**Ppp2r3d – Serine/threonine-protein phosphatase 2A regulatory subunit B'' subunit delta in Mus musculus [Q9Z176]**

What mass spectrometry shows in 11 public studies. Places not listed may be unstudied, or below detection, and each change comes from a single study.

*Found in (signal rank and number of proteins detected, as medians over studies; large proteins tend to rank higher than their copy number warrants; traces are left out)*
- cardiomyocytes [#1500 of 3200 (2 studies, 140 to 2800)]
- cardiac outflow tract [#2300 of 6200 (1 study)]
- soleus muscle [#2100 of 4800 (3 studies, 1800 to 2700)]
- heart left ventricle [#2600 of 4700 (2 studies, 2400 to 2900)]

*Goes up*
- zygotene vs leptotene spermatocytes, in sorted male germ cells from mouse testis: 2.6-fold (n=3)

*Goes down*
- heterozygous Chchd10 mutant knock-in vs wild type, in heart tissue of mice: 1.6-fold (n=4)
- chronic hypoxia vs standard chow diet (normoxia), in right ventricle of adult mice: 2.1-fold (n=4)